## Os09g0127800 (Coatomer subunit alpha-3) in Oryza sativa

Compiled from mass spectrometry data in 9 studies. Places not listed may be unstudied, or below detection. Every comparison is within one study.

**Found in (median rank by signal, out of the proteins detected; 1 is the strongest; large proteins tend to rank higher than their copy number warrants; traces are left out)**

  anther  rank 200 of 1700 (1 study)
  leaf  rank 740 of 6200 (5 studies, 270 to 2800)
  leaf (Oryza sativa with Magnaporthe oryzae)  rank 620 of 2300 (1 study)
  seed  rank 1100 of 6000 (1 study)
  cultured cells  rank 720 of 1900 (1 study)
  shoot  rank 1200 of 4300 (1 study)
  shoot (Oryza sativa with Rhizoctonia solani)  rank 1300 of 4300 (1 study)
  seedling  rank 2300 of 4200 (1 study)